# Egf Pro-epidermal growth factor, Rattus norvegicus

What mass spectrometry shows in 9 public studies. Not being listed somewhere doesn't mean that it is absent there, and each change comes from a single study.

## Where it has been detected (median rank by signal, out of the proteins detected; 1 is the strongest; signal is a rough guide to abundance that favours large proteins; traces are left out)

- urine: no. 15 of 1900 (1 study)
- submandibular gland: no. 790 of 4700 (1 study)
- INS-1 832/13 cells: no. 2000 of 3200 (1 study)
- prostate: no. 2300 of 3900 (1 study)
- kidney: no. 3700 of 7300 (3 studies, 2700 to 4400)
- kidney tubules: no. 3900 of 5900 (1 study)

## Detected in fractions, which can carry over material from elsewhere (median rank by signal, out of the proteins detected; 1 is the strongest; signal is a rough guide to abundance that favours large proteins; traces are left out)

- urine, extracellular vesicles: no. 24 of 410 (1 study)

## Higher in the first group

- bile acid diet (1% w/w, 10 days) vs control diet [colonic epithelial cells isolated from male Wistar Munich rats]: 1.4-fold (n=5)

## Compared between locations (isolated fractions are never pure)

- lung vs kidney [Rattus norvegicus]: quantified only in kidney (n=4)